## XP_001924364.2 (C-1-tetrahydrofolate synthase, cytoplasmic isoform X1) in Sus scrofa

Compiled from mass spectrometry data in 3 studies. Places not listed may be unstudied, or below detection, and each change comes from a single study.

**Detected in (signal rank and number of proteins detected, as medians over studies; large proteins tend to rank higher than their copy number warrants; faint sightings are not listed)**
• muscle satellite cells	rank 400 of 2700 (1 study)
• skeletal muscle (upper arm)	rank 580 of 1600 (1 study)
• skeletal muscle (thigh)	rank 720 of 1700 (1 study)
• skeletal muscle	rank 860 of 1800 (2 studies, 780 to 930)